**BC031181 (UPF0729 protein C18orf32 homolog) in Mus musculus**

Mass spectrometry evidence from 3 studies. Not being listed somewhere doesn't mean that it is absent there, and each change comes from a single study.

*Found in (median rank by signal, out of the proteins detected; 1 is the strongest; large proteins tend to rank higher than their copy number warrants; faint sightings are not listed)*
  right atrium — rank 2300 of 5500 (1 study)
  left atrium — rank 2400 of 5500 (1 study)
  left ventricle — rank 2400 of 4900 (1 study)
  ML-1 cells — rank 3000 of 7000 (1 study)
  right ventricle — rank 2600 of 5100 (1 study)
  Th17 cells — rank 3500 of 6000 (1 study)